**ZMO0754 Sterol-binding domain protein in Zymomonas mobilis**

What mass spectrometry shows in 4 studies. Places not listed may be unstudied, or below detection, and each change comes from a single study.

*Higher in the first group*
- oxygen exposure for 30 min vs anaerobic time zero [Zymomonas mobilis ZM4 cultures in minimal glucose medium]: 2.1x (n=3)
- oxygen exposure for 60 min vs anaerobic time zero [Zymomonas mobilis ZM4 cultures in minimal glucose medium]: 2.5x (n=3)
- oxygen exposure for 120 min vs anaerobic time zero [Zymomonas mobilis ZM4 cultures in minimal glucose medium]: 2.8x (n=3)
- aerobic vs anaerobic growth, rich medium, growth phase [Zymomonas mobilis ZM4 cells grown in rich medium with glucose]: 3.2x (n=3)
- aerobic vs anaerobic growth, rich medium, stationary phase [Zymomonas mobilis ZM4 cells grown in rich medium with glucose]: 3.7x (n=3)

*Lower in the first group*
- cellobiose-adapted growth vs glucose growth [cell pellets of Zymomonas mobilis ZM4 expressing Caulobacter crescentus glycosyl hydrolase GH3]: 1.6x (n=3)
- ammonium-limited shift to N2 fixation (2 h) vs ammonium-replete control at 2 h [anaerobic minimal-medium cultures of Zymomonas mobilis ZM4 grown on glucose]: 1.9x (n=2)
- 6 h vs first sample during ammonium-limited shift to N2 fixation [anaerobic minimal-medium cultures of Zymomonas mobilis ZM4 grown on glucose]: 2x (n=3)